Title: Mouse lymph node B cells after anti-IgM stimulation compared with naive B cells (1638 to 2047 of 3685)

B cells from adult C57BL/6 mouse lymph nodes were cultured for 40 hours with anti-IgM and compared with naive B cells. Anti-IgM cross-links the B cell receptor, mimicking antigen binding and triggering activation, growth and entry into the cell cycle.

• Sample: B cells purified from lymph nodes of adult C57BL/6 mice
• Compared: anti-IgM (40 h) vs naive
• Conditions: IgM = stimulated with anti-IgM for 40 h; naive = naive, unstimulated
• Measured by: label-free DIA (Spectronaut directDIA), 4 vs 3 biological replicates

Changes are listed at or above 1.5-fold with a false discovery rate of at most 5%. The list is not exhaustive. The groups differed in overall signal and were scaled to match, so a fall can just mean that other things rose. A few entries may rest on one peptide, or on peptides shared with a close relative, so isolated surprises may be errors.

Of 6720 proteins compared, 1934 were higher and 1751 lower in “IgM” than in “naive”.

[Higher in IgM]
• Gpbp1l1 [Q6NZP2] [2.7x, 4/4 agree]
• Rnf115 [Q9D0C1] [2.7x, 4/4 agree]
• Aggf1 [Q7TN31] [2.7x, 4/4 agree]
• Mrpl45 [Q9D0Q7] [2.7x, 4/4 agree]
• Yipf3 [Q3UDR8] [2.7x, 4/4 agree]
• Rsl1d1 [Q8BVY0] [2.7x, 4/4 agree]
• Zmym1 [A2A7T8] [2.7x, 4/4 agree]
• Rpl21 [O09167] [2.7x, 4/4 agree]
• Nfu1 [Q9QZ23] [2.7x, 4/4 agree]
• Ccdc69 [Q3TCJ8] [2.7x, 4/4 agree]
• Rpl18a [P62717] [2.7x, 4/4 agree]
• Asb6 [Q91ZU1] [2.7x, 4/4 agree]
• Tfb1m [Q8JZM0] [2.7x, 4/4 agree]
• Phax [Q9JJT9] [2.7x, 4/4 agree]
• Rbms3 [Q8BWL5] [2.7x, 4/4 agree]
• Rpl23a [P62751] [2.7x, 4/4 agree]
• Wdr75 [Q3U821] [2.7x, 4/4 agree]
• Rpl12 [P35979] [2.7x, 4/4 agree]
• Polr2d [Q9D7M8] [2.7x, 4/4 agree]
• Rfc5 [Q9D0F6] [2.7x, 4/4 agree]
• Elp6 [Q8BK75] [2.7x, 4/4 agree]
• Elp4 [Q9ER73] [2.7x, 4/4 agree]
• Coa7 [Q921H9] [2.7x, 4/4 agree]
• Atad1 [Q9D5T0] [2.7x, 4/4 agree]
• Pdk2 [Q9JK42] [2.7x, 4/4 agree]
• Ncf1 [Q09014] [2.7x, 4/4 agree]
• Rps25 [P62852] [2.7x, 4/4 agree]
• Lars1 [Q8BMJ2] [2.7x, 4/4 agree]
• Rps18 [P62270] [2.7x, 4/4 agree]
• Telo2 [Q9DC40] [2.7x, 4/4 agree]
• Ciao2b [Q9D187] [2.7x, 4/4 agree]
• Rpl37a [P61514] [2.7x, 4/4 agree]
• Aacs [Q9D2R0] [2.7x, 4/4 agree]
• Gaa [P70699] [2.7x, 4/4 agree]
• Isyna1 [Q9JHU9] [2.7x, 4/4 agree]
• Vgll4 [Q80V24] [2.7x, 3/3 agree]
• Eif3b [Q8JZQ9] [2.7x, 4/4 agree]
• Tbl3 [Q8C4J7] [2.7x, 4/4 agree]
• Ldha [P06151] [2.7x, 4/4 agree]
• Marf1 [Q8BJ34] [2.7x, 4/4 agree]
• Drg2 [Q9QXB9] [2.7x, 4/4 agree]
• Nudt5 [Q9JKX6] [2.7x, 4/4 agree]
• Smarcad1 [Q04692] [2.7x, 4/4 agree]
• Ubap2l [Q80X50] [2.7x, 4/4 agree]
• Eif3h [Q91WK2] [2.7x, 4/4 agree]
• Setd3 [Q91WC0] [2.7x, 4/4 agree]
• Srgap2 [Q91Z67] [2.7x, 4/4 agree]
• Tmco4 [Q91WU4] [2.7x, 4/4 agree]
• Pih1d1 [Q9CQJ2] [2.7x, 4/4 agree]
• Ciao2a [Q9DCL2] [2.6x, 4/4 agree]
• Orc5 [Q9WUV0] [2.6x, 4/4 agree]
• C1qbp [O35658] [2.6x, 4/4 agree]
• Ankle2 [Q6P1H6] [2.6x, 4/4 agree]
• Eif3c [Q8R1B4] [2.6x, 4/4 agree]
• Mrps22 [Q9CXW2] [2.6x, 4/4 agree]
• Mak16 [Q8BGS0] [2.6x, 4/4 agree]
• Gtf2e1 [Q9D0D5] [2.6x, 4/4 agree]
• Sh3bp5 [Q9Z131] [2.6x, 4/4 agree]
• Bet1l [O35153] [2.6x, 4/4 agree]
• Asf1a [Q9CQE6] [2.6x, 4/4 agree]
• Rfc4 [Q99J62] [2.6x, 4/4 agree]
• Rpl35a [O55142] [2.6x, 4/4 agree]
• Pdcl3 [Q8BVF2] [2.6x, 4/4 agree]
• Nfkb2 [Q9WTK5] [2.6x, 4/4 agree]
• Dph5 [Q9CWQ0] [2.6x, 4/4 agree]
• Pank3 [Q8R2W9] [2.6x, 3/3 agree]
• Imp4 [Q8VHZ7] [2.6x, 4/4 agree]
• Arrdc1 [Q99KN1] [2.6x, 4/4 agree]
• Eif4enif1 [Q9EST3] [2.6x, 4/4 agree]
• Tgs1 [Q923W1] [2.6x, 4/4 agree]
• Rps4x [P62702] [2.6x, 4/4 agree]
• Ddx21 [Q9JIK5] [2.6x, 4/4 agree]
• Cacybp [Q9CXW3] [2.6x, 4/4 agree]
• Spib [O35906] [2.6x, 4/4 agree]
• Cnbp [P53996] [2.6x, 4/4 agree]
• Mrps12 [O35680] [2.6x, 4/4 agree]
• Rpl11 [Q9CXW4] [2.6x, 4/4 agree]
• S100a10 [P08207] [2.6x, 4/4 agree]
• Recql5 [Q8VID5] [2.6x, 4/4 agree]
• Rab8b [P61028] [2.6x, 4/4 agree]
• Gspt1 [Q8R050] [2.6x, 4/4 agree]
• Os9 [Q8K2C7] [2.6x, 4/4 agree]
• Mrps26 [Q80ZS3] [2.6x, 4/4 agree]
• Sqstm1 [Q64337] [2.6x, 4/4 agree]
• Dad1 [P61804] [2.6x, 4/4 agree]
• Gstcd [Q5RL51] [2.6x, 4/4 agree]
• St14 [P56677] [2.6x, 4/4 agree]
• Mmaa [Q8C7H1] [2.6x, 4/4 agree]
• Drosha [Q5HZJ0] [2.6x, 4/4 agree]
• Riok2 [Q9CQS5] [2.6x, 4/4 agree]
• Mphosph10 [Q810V0] [2.6x, 4/4 agree]
• Mrpl3 [Q99N95] [2.6x, 4/4 agree]
• Npm1 [Q61937] [2.6x, 4/4 agree]
• Gclm [O09172] [2.6x, 4/4 agree]
• Tmem165 [P52875] [2.6x, 4/4 agree]
• Nars1 [Q8BP47] [2.6x, 4/4 agree]
• Eif2b4 [Q61749] [2.6x, 4/4 agree]
• Eya3 [P97480] [2.6x, 4/4 agree]
• Mrpl1 [Q99N96] [2.6x, 4/4 agree]
• Git1 [Q68FF6] [2.6x, 4/4 agree]
• Mrps7 [Q80X85] [2.5x, 4/4 agree]
• Pfdn4 [E9Q6U4] [2.5x, 4/4 agree]
• Prmt3 [Q922H1] [2.5x, 4/4 agree]
• Rpl36 [P47964] [2.5x, 4/4 agree]
• Gnl3 [Q8CI11] [2.5x, 4/4 agree]
• Oga [Q9EQQ9] [2.5x, 4/4 agree]
• Eif2s1 [Q6ZWX6] [2.5x, 4/4 agree]
• Yme1l1 [O88967] [2.5x, 4/4 agree]
• Eapp [Q5BU09] [2.5x, 4/4 agree]
• Rps16 [P14131] [2.5x, 4/4 agree]
• Cracdl [E9Q3M9] [2.5x, 3/3 agree]
• Fkbp4 [P30416] [2.5x, 4/4 agree]
• Rpl6 [P47911] [2.5x, 4/4 agree]
• Rack1 [P68040] [2.5x, 4/4 agree]
• Noc4l [Q8BHY2] [2.5x, 4/4 agree]
• Rangap1 [P46061] [2.5x, 4/4 agree]
• Hax1 [O35387] [2.5x, 4/4 agree]
• Mapk8 [Q91Y86] [2.5x, 4/4 agree]
• Get4 [Q9D1H7] [2.5x, 4/4 agree]
• Orc4 [O88708] [2.5x, 4/4 agree]
• Mrps34 [Q9JIK9] [2.5x, 4/4 agree]
• Erc1 [Q99MI1] [2.5x, 4/4 agree]
• Clcn3 [P51791] [2.5x, 4/4 agree]
• Slc7a6os [Q7TPE5] [2.5x, 4/4 agree]
• Lsm12 [Q9D0R8] [2.5x, 4/4 agree]
• Emc4 [Q9CZX9] [2.5x, 4/4 agree]
• Ahsa2 [Q8N9S3] [2.5x, 4/4 agree]
• Polrmt [Q8BKF1] [2.5x, 4/4 agree]
• Pecr [Q99MZ7] [2.5x, 4/4 agree]
• Septin2 [P42208] [2.5x, 4/4 agree]
• Ptcd3 [Q14C51] [2.5x, 4/4 agree]
• Mrps5 [Q99N87] [2.5x, 4/4 agree]
• Orc3 [Q9JK30] [2.5x, 4/4 agree]
• Cep43 [Q66JX5] [2.5x, 4/4 agree]
• Mmgt1 [Q8K273] [2.5x, 4/4 agree]
• Ssna1 [Q9JJ94] [2.5x, 4/4 agree]
• Vat1 [Q62465] [2.5x, 4/4 agree]
• Fam162a [Q9D6U8] [2.5x, 4/4 agree]
• Fam210a [Q8BGY7] [2.5x, 4/4 agree]
• Pex6 [Q99LC9] [2.5x, 4/4 agree]
• Mrto4 [Q9D0I8] [2.5x, 4/4 agree]
• Rbpj [P31266] [2.5x, 4/4 agree]
• Ppp4r3b [Q922R5] [2.5x, 4/4 agree]
• Fam3c [Q91VU0] [2.5x, 4/4 agree]
• Kars1 [Q99MN1] [2.5x, 4/4 agree]
• Serf2 [P84102] [2.5x, 4/4 agree]
• Mlh1 [Q9JK91] [2.5x, 4/4 agree]
• Ptpmt1 [Q66GT5] [2.5x, 4/4 agree]
• Dvl2 [Q60838] [2.5x, 4/4 agree]
• Mrpl53 [Q9D1H8] [2.5x, 4/4 agree]
• Rpl9 [P51410] [2.5x, 4/4 agree]
• Psmg4 [P0C7N9] [2.5x, 4/4 agree]
• Ubl4a [P21126] [2.5x, 4/4 agree]
• Mrpl18 [Q9CQL5] [2.5x, 4/4 agree]
• Dicer1 [Q8R418] [2.5x, 4/4 agree]
• Dgkd [E9PUQ8] [2.5x, 4/4 agree]
• Eif2a [Q8BJW6] [2.5x, 4/4 agree]
• Nsdhl [Q9R1J0] [2.5x, 4/4 agree]
• Arpp19 [P56212] [2.5x, 4/4 agree]
• Mat2a [Q3THS6] [2.5x, 4/4 agree]
• Epm2aip1 [Q8VEH5] [2.5x, 4/4 agree]
• Bag6 [Q9Z1R2] [2.5x, 4/4 agree]
• Nvl [Q9DBY8] [2.5x, 4/4 agree]
• Atad2 [Q8CDM1] [2.5x, 4/4 agree]
• Rps10 [P63325] [2.5x, 4/4 agree]
• Vav3 [Q9R0C8] [2.5x, 4/4 agree]
• Fkbp8 [O35465] [2.5x, 4/4 agree]
• Ythdf2 [Q91YT7] [2.4x, 4/4 agree]
• Sfr1 [Q8BP27] [2.4x, 4/4 agree]
• Dync1li2 [Q6PDL0] [2.4x, 4/4 agree]
• Snx11 [Q91WL6] [2.4x, 4/4 agree]
• Oxct1 [Q9D0K2] [2.4x, 4/4 agree]
• Eif2b3 [B1AUN2] [2.4x, 4/4 agree]
• Plaur [P35456] [2.4x, 4/4 agree]
• Eif2b5 [Q8CHW4] [2.4x, 4/4 agree]
• Prmt1 [Q9JIF0] [2.4x, 4/4 agree]
• Carm1 [Q9WVG6] [2.4x, 4/4 agree]
• Utp15 [Q8C7V3] [2.4x, 4/4 agree]
• Rpl30 [P62889] [2.4x, 4/4 agree]
• Urgcp [Q5NCI0] [2.4x, 4/4 agree]
• Rps5 [P97461] [2.4x, 4/4 agree]
• Hspbp1 [Q99P31] [2.4x, 4/4 agree]
• Acaca [Q5SWU9] [2.4x, 4/4 agree]
• Atg2b [Q80XK6] [2.4x, 4/4 agree]
• Ercc6 [F8VPZ5] [2.4x, 3/3 agree]
• Rpl10a [P53026] [2.4x, 4/4 agree]
• Nmd3 [Q99L48] [2.4x, 4/4 agree]
• Pnkd [Q69ZP3] [2.4x, 4/4 agree]
• Ndufaf1 [Q9CWX2] [2.4x, 4/4 agree]
• Lag3 [Q61790] [2.4x, 4/4 agree]
• Mrpl44 [Q9CY73] [2.4x, 4/4 agree]
• Impdh1 [P50096] [2.4x, 4/4 agree]
• Uqcc5 [Q8C1Q6] [2.4x, 4/4 agree]
• Rps27a [P62983] [2.4x, 4/4 agree]
• Rps12 [P63323] [2.4x, 4/4 agree]
• Pygo2 [Q3V113] [2.4x, 4/4 agree]
• Riok3 [Q9DBU3] [2.4x, 4/4 agree]
• Pkm [P52480] [2.4x, 4/4 agree]
• Cfap298 [Q8BL95] [2.4x, 4/4 agree]
• Rbbp7 [Q60973] [2.4x, 4/4 agree]
• Pals2 [Q9JLB0] [2.4x, 4/4 agree]
• Cct4 [P80315] [2.4x, 4/4 agree]
• Irf1 [P15314] [2.4x, 4/4 agree]
• Secisbp2 [Q3U1C4] [2.4x, 4/4 agree]
• Rps13 [P62301] [2.4x, 4/4 agree]
• Eif3l [Q8QZY1] [2.4x, 4/4 agree]

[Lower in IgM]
• Bcl10 [Q9Z0H7] [2.8x, 4/4 agree]
• Sun1 [Q9D666] [2.8x, 4/4 agree]
• Mapkap1 [Q8BKH7] [2.8x, 4/4 agree]
• H2bc21 [Q64524] [2.8x, 4/4 agree]
• Stk10 [O55098] [2.8x, 4/4 agree]
• Dcxr [Q91X52] [2.8x, 4/4 agree]
• Mdh1 [P14152] [2.8x, 4/4 agree]
• Arhgap25 [Q8BYW1] [2.8x, 4/4 agree]
• Pbxip1 [Q3TVI8] [2.8x, 4/4 agree]
• Syne3 [Q4FZC9] [2.7x, 4/4 agree]
• Glrx [Q9QUH0] [2.7x, 4/4 agree]
• Filip1l [Q6P6L0] [2.7x, 4/4 agree]
• Rprd1b [Q9CSU0] [2.7x, 4/4 agree]
• Gmeb1 [Q9JL60] [2.7x, 4/4 agree]
• Cd38 [P56528] [2.7x, 4/4 agree]
• Rassf5 [Q5EBH1] [2.7x, 4/4 agree]
• Mysm1 [Q69Z66] [2.7x, 2/2 agree]
• Hsf1 [P38532] [2.7x, 4/4 agree]
• Hnrnph2 [P70333] [2.7x, 4/4 agree]
• Prex1 [Q69ZK0] [2.7x, 4/4 agree]
• Lpcat1 [Q3TFD2] [2.7x, 4/4 agree]
• Hmgb2 [P30681] [2.7x, 4/4 agree]
• Herc1 [E9PZP8] [2.7x, 4/4 agree]
• Casp6 [O08738] [2.7x, 4/4 agree]
• Pxk [Q8BX57] [2.7x, 4/4 agree]
• Map4k2 [Q61161] [2.7x, 4/4 agree]
• Rab4b [Q91ZR1] [2.7x, 4/4 agree]
• Zkscan3 [Q91VW9] [2.7x, 4/4 agree]
• Chid1 [Q922Q9] [2.7x, 4/4 agree]
• Bin2 [D3Z6Q9] [2.7x, 4/4 agree]
• Atp5if1 [O35143] [2.7x, 4/4 agree]
• Ebf1 [Q07802] [2.7x, 4/4 agree]
• Ada [P03958] [2.7x, 4/4 agree]
• Fech [P22315] [2.7x, 4/4 agree]
• Ppp1r11 [Q8K1L5] [2.7x, 4/4 agree]
• Hmgb1 [P63158] [2.7x, 4/4 agree]
• Arap2 [Q8BZ05] [2.7x, 3/3 agree]
• Rfx1 [P48377] [2.7x, 4/4 agree]
• Glyr1 [Q922P9] [2.7x, 4/4 agree]
• Cmtr1 [Q9DBC3] [2.6x, 4/4 agree]
• Nrf1 [Q9WU00] [2.6x, 4/4 agree]
• Anxa5 [P48036] [2.6x, 4/4 agree]
• Cbr1 [P48758] [2.6x, 4/4 agree]
• Rdh14 [Q9ERI6] [2.6x, 4/4 agree]
• Coro7 [Q9D2V7] [2.6x, 4/4 agree]
• Mplkip [Q9D011] [2.6x, 4/4 agree]
• Lbr [Q3U9G9] [2.6x, 4/4 agree]
• Bphl [Q8R164] [2.6x, 4/4 agree]
• Ppp1r18 [Q8BQ30] [2.6x, 4/4 agree]
• Ivd [Q9JHI5] [2.6x, 4/4 agree]
• Pcnx3 [Q8VI59] [2.6x, 4/4 agree]
• Znf48 [Q3US17] [2.6x, 4/4 agree]
• Ccdc90b [Q8C3X2] [2.6x, 4/4 agree]
• Asrgl1 [Q8C0M9] [2.6x, 4/4 agree]
• Vps8 [Q0P5W1] [2.6x, 4/4 agree]
• Smarca2 [Q6DIC0] [2.6x, 4/4 agree]
• Abhd12 [Q99LR1] [2.6x, 4/4 agree]
• Ppp1r9b [Q6R891] [2.6x, 4/4 agree]
• Nr2c2 [P49117] [2.6x, 4/4 agree]
• Hsdl1 [Q8BTX9] [2.6x, 4/4 agree]
• Def6 [Q8C2K1] [2.6x, 4/4 agree]
• Arhgef1 [Q61210] [2.6x, 4/4 agree]
• Arid1b [E9Q4N7] [2.6x, 4/4 agree]
• Tmem123 [Q91Z22] [2.6x, 3/3 agree]
• Ctsh [P49935] [2.6x, 4/4 agree]
• Dpp7 [Q9ET22] [2.6x, 4/4 agree]
• Srbd1 [Q497V5] [2.6x, 4/4 agree]
• Pip4p1 [Q3TWL2] [2.6x, 4/4 agree]
• Blk [P16277] [2.6x, 4/4 agree]
• Kat2a [Q9JHD2] [2.6x, 4/4 agree]
• Rcn3 [Q8BH97] [2.6x, 3/3 agree]
• Agpat1 [O35083] [2.6x, 4/4 agree]
• Cmtm7 [Q9ESD6] [2.6x, 4/4 agree]
• Runx1 [Q03347] [2.6x, 4/4 agree]
• Ppil4 [Q9CXG3] [2.6x, 4/4 agree]
• Alg10b [Q3UGP8] [2.6x, 4/4 agree]
• Park7 [Q99LX0] [2.6x, 4/4 agree]
• Frmd8 [Q3UFK8] [2.6x, 4/4 agree]
• Ggps1 [Q9WTN0] [2.6x, 4/4 agree]
• Tbc1d20 [Q9D9I4] [2.6x, 4/4 agree]
• Rab2b [P59279] [2.6x, 4/4 agree]
• Creb1 [Q01147] [2.6x, 4/4 agree]
• Sun2 [Q8BJS4] [2.6x, 4/4 agree]
• Ago1 [Q8CJG1] [2.6x, 4/4 agree]
• Nat2 [P50295] [2.6x, 4/4 agree]
• Hadh [Q61425] [2.6x, 4/4 agree]
• Iglc2 [P01844] [2.5x, 4/4 agree]
• Wars2 [Q9CYK1] [2.5x, 4/4 agree]
• Hcfc2 [Q9D968] [2.5x, 4/4 agree]
• Cpne1 [Q8C166] [2.5x, 4/4 agree]
• Ddx55 [Q6ZPL9] [2.5x, 4/4 agree]
• Gxylt1 [Q3UHH8] [2.5x, 4/4 agree]
• Snrk [Q8VDU5] [2.5x, 4/4 agree]
• Whr1 [Q9JHN8] [2.5x, 4/4 agree]
• Ctcf [Q61164] [2.5x, 4/4 agree]
• Hps5 [P59438] [2.5x, 4/4 agree]
• Ptbp3 [Q8BHD7] [2.5x, 4/4 agree]
• Kat5 [Q8CHK4] [2.5x, 4/4 agree]
• Atp2a3 [Q64518] [2.5x, 4/4 agree]
• Cep44 [Q5HZK1] [2.5x, 4/4 agree]
• Capns1 [O88456] [2.5x, 4/4 agree]
• Washc4 [Q3UMB9] [2.5x, 4/4 agree]
• Lemd2 [Q6DVA0] [2.5x, 4/4 agree]
• Dyrk1a [Q61214] [2.5x, 4/4 agree]
• Tmem43 [Q9DBS1] [2.5x, 4/4 agree]
• Traf3ip3 [Q8C0G2] [2.5x, 4/4 agree]
• Tasor2 [Q5DTT3] [2.5x, 4/4 agree]
• Traf5 [P70191] [2.5x, 4/4 agree]
• Plekhg2 [Q6KAU7] [2.5x, 3/3 agree]
• Abhd11 [Q8K4F5] [2.5x, 4/4 agree]
• Cdkn2aip [Q8BI72] [2.5x, 4/4 agree]
• Capg [P24452] [2.5x, 4/4 agree]
• Slc39a7 [Q31125] [2.5x, 4/4 agree]
• Tma7 [Q8K003] [2.5x, 4/4 agree]
• Dus3l [Q91XI1] [2.5x, 4/4 agree]
• Sipa1 [P46062] [2.5x, 4/4 agree]
• Lrch4 [Q921G6] [2.5x, 4/4 agree]
• Chkb [O55229] [2.5x, 4/4 agree]
• Dapp1 [Q9QXT1] [2.5x, 4/4 agree]
• Ramac [Q9CQY2] [2.5x, 4/4 agree]
• Surf4 [Q64310] [2.5x, 4/4 agree]
• Kmo [Q91WN4] [2.5x, 4/4 agree]
• Dbnl [Q62418] [2.5x, 4/4 agree]
• Malt1 [Q2TBA3] [2.5x, 4/4 agree]
• Oxr1 [Q4KMM3] [2.5x, 4/4 agree]
• Zfyve26 [Q5DU37] [2.5x, 4/4 agree]
• Hsd17b11 [Q9EQ06] [2.5x, 4/4 agree]
• Atg2a [Q6P4T0] [2.5x, 4/4 agree]
• Tmem143 [Q8VD26] [2.5x, 2/2 agree]
• Cryl1 [Q99KP3] [2.5x, 4/4 agree]
• Wdr7 [Q920I9] [2.5x, 4/4 agree]
• Myo18a [Q9JMH9] [2.5x, 4/4 agree]
• Terf2ip [Q91VL8] [2.5x, 4/4 agree]
• Mcrs1 [Q99L90] [2.4x, 4/4 agree]
• Nucks1 [Q80XU3] [2.4x, 4/4 agree]
• Abhd14b [Q8VCR7] [2.4x, 4/4 agree]
• Cpt2 [P52825] [2.4x, 4/4 agree]
• Chmp1b1 [Q99LU0] [2.4x, 4/4 agree]
• Gdi1 [P50396] [2.4x, 4/4 agree]
• Tsc22d4 [Q9EQN3] [2.4x, 4/4 agree]
• Pik3cd [O35904] [2.4x, 4/4 agree]
• Cntrl [A2AL36] [2.4x, 4/4 agree]
• Mitd1 [Q8VDV8] [2.4x, 4/4 agree]
• Phf3 [B2RQG2] [2.4x, 4/4 agree]
• Aldh1b1 [Q9CZS1] [2.4x, 4/4 agree]
• Vkorc1 [Q9CRC0] [2.4x, 4/4 agree]
• Epc2 [Q8C0I4] [2.4x, 4/4 agree]
• Lpxn [Q99N69] [2.4x, 4/4 agree]
• Uck1 [P52623] [2.4x, 4/4 agree]
• Rac1 [P63001] [2.4x, 4/4 agree]
• Sh3bp1 [P55194] [2.4x, 4/4 agree]
• Shprh [Q7TPQ3] [2.4x, 4/4 agree]
• Galt [Q03249] [2.4x, 4/4 agree]
• Mccc2 [Q3ULD5] [2.4x, 4/4 agree]
• Rras [P10833] [2.4x, 4/4 agree]
• Hdac10 [Q6P3E7] [2.4x, 4/4 agree]
• Pknox1 [O70477] [2.4x, 4/4 agree]
• Tap2 [P36371] [2.4x, 4/4 agree]
• Epn1 [Q80VP1] [2.4x, 4/4 agree]
• Spg11 [Q3UHA3] [2.4x, 4/4 agree]
• Nsd3 [Q6P2L6] [2.4x, 4/4 agree]
• Tmx3 [Q8BXZ1] [2.4x, 4/4 agree]
• Ptdss1 [Q99LH2] [2.4x, 4/4 agree]
• Pik3ca [P42337] [2.4x, 4/4 agree]
• Znf668 [Q8K2R5] [2.4x, 4/4 agree]
• Ttc14 [Q9CSP9] [2.4x, 2/2 agree]
• Sco1 [Q5SUC9] [2.4x, 4/4 agree]
• Rac2 [Q05144] [2.4x, 4/4 agree]
• Gpx1 [P11352] [2.4x, 4/4 agree]
• Arhgap9 [Q8QZW8] [2.4x, 4/4 agree]
• P01680, Ig kappa chain V-IV region S107B [2.4x, 4/4 agree]
• Fth1 [P09528] [2.4x, 4/4 agree]
• Plekho2 [Q8K124] [2.4x, 4/4 agree]
• Zmynd8 [A2A483] [2.4x, 4/4 agree]
• Gstp1 [P19157] [2.4x, 4/4 agree]
• Top2b [Q64511] [2.4x, 4/4 agree]
• Gmeb2 [P58929] [2.4x, 4/4 agree]
• Endog [O08600] [2.4x, 4/4 agree]
• Kat8 [Q9D1P2] [2.4x, 4/4 agree]
• Lasp1 [Q61792] [2.4x, 4/4 agree]
• Btla [Q7TSA3] [2.4x, 4/4 agree]
• Thap11 [Q9JJD0] [2.4x, 4/4 agree]
• Cnn2 [Q08093] [2.4x, 4/4 agree]
• Mtr [A6H5Y3] [2.4x, 4/4 agree]
• Mapk14 [P47811] [2.4x, 4/4 agree]
• Ubn1 [Q4G0F8] [2.4x, 4/4 agree]
• Ciz1 [A2AN61] [2.4x, 4/4 agree]
• Crot [Q9DC50] [2.4x, 4/4 agree]
• Siglec10 [Q80ZE3] [2.4x, 4/4 agree]
• Gatd1 [Q8BFQ8] [2.4x, 4/4 agree]
• Srek1ip1 [Q4V9W2] [2.4x, 3/3 agree]
• Tom1 [O88746] [2.4x, 4/4 agree]
• Ercc4 [Q9QZD4] [2.4x, 4/4 agree]
• Fcho2 [Q3UQN2] [2.4x, 4/4 agree]
• Prdm2 [A2A7B5] [2.4x, 4/4 agree]
• Sri [Q6P069] [2.4x, 4/4 agree]
• Hmgcl [P38060] [2.4x, 4/4 agree]
• Znf592 [Q8BHZ4] [2.4x, 4/4 agree]
• Sptan1 [P16546] [2.4x, 4/4 agree]
• Arpc5l [Q9D898] [2.4x, 4/4 agree]
• Smarcc2 [Q6PDG5] [2.4x, 4/4 agree]
• Esrra [O08580] [2.4x, 4/4 agree]
• Pank2 [Q7M753] [2.4x, 4/4 agree]
• Slc25a11 [Q9CR62] [2.4x, 4/4 agree]